Arabidopsis thaliana ROQH (At4g31530) [Q8GYZ0]

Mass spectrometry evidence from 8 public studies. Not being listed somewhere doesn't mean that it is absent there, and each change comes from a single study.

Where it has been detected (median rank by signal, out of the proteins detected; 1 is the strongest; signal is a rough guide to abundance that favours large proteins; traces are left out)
rosette — #940 of 1600 (1 study)
seedling — #1800 of 4800 (4 studies, 760 to 2000)
seed — #4500 of 7800 (1 study)

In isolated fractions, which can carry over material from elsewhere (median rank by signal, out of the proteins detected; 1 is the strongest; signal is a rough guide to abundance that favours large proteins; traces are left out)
leaf, thylakoid membranes — #600 of 2000 (1 study)

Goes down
lincomycin vs untreated, in Col-0 — 6-day-old Arabidopsis thaliana Col-0 seedlings — quantified only in Col-0 control (n=3)
lincomycin vs untreated, in gun1-102 mutant — 6-day-old Arabidopsis thaliana gun1-102 mutant seedlings — quantified only in gun1 control (n=3)
var1-1 mutant vs wild type, under cold stress at 12 °C — whole Arabidopsis thaliana plants — quantified only in WT cold (n=3)
proUBQ10::sfGFP-MfnG (OMY-producing) vs wild type — shoots of 14-day-old Arabidopsis thaliana seedlings grown on MS Gelzan plates — 1.7x (n=3)